## Sporulation-regulated protein 3 (SPR3) in Saccharomyces cerevisiae

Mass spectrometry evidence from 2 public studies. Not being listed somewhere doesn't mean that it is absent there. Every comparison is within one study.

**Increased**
  10 h vs 0 h in sporulation medium [diploid SK1 budding yeast cells]: 2.3x (n=3)

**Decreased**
  ndt80 deletion vs wild type, both at 10 h in sporulation medium [diploid SK1 budding yeast cells]: 2.9x (n=3)

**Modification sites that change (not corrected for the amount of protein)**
  S47 phosphorylation (P41901): 80 min (anaphase I) vs 50 min (metaphase I) after prophase I release [meiotic Saccharomyces cerevisiae SK1 GAL-NDT80 GAL4.ER cells synchronised by prophase I arrest and release]: 2.1x higher (n=2)